== Histone-lysine N-methyltransferase set-9 (set-9) in Caenorhabditis elegans ==

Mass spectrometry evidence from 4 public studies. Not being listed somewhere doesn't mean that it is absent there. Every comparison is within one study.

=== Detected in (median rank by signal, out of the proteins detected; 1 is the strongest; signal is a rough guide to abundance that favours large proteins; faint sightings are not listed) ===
* gonad: #960 of 2700 (1 study)
* whole organism: #2500 of 4500 (1 study)
* young adult: #3600 of 5400 (1 study)

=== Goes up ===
* day 15 vs day 1 of adulthood, wild type [whole adult C. elegans worms]: 3.3-fold (n=4)
* daf-2(e1370) vs wild type, both at day 15 of adulthood [whole adult C. elegans worms]: 1.8-fold (n=4)

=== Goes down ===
* day 5 vs day 1 of adulthood, wild type [whole adult C. elegans worms]: 3.1-fold (n=4)